**Danio rerio wdr36 – WD repeat domain 36 [A3KPR1]**

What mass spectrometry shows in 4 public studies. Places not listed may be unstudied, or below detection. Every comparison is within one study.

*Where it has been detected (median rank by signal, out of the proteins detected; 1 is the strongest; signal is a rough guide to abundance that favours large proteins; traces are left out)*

* PAC2 cells [rank 1600 of 6400 (1 study)]
* embryo [rank 1900 of 3800 (1 study)]
* liver [rank 2500 of 5200 (1 study)]
* larval trunk [rank 3700 of 5700 (1 study)]

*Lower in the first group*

* day 28 (late stationary phase) vs day 4 (early exponential phase) [zebrafish PAC2 embryonic cell line cultured cells]: 1.7x (n=3)
* day 18 (early stationary phase) vs day 7 (mid-exponential phase) [zebrafish PAC2 embryonic cell line cultured cells]: 1.8x (n=3)